Bacillus subtilis yhdR, Putative aspartate aminotransferase YhdR [O07587]

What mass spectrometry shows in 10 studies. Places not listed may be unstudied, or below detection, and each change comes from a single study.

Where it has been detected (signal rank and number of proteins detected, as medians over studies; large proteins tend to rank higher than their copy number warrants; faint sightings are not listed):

* pellicle biofilm; no. 300 of 2500 (1 study)
* spores and germinating cells; no. 640 of 1500 (1 study)
* cultured cells; no. 690 of 1700 (6 studies, 260 to 1200)
* spores; no. 890 of 1300 (1 study)

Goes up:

* 3% ethanol (60 min) vs untreated [Bacillus subtilis PY79 wild-type cells]: 1.9-fold (n=3)
* 3% ethanol (60 min) vs untreated, in stressosome deletion strain [Bacillus subtilis PY79 cells with clean deletion of rsbRA-rsbS and all other stressosome components]: 1.7-fold (n=3)
* 3% ethanol (60 min) vs untreated, in rsbRA/rsbS stop-codon strain [Bacillus subtilis PY79 cells with stop codons in rsbRA and rsbS and deletion of other stressosome components]: 1.6-fold (n=3)

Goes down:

* ymcA deletion vs wild type, late exponential phase [Bacillus subtilis 168 cells grown in LB]: 2.6-fold (n=4)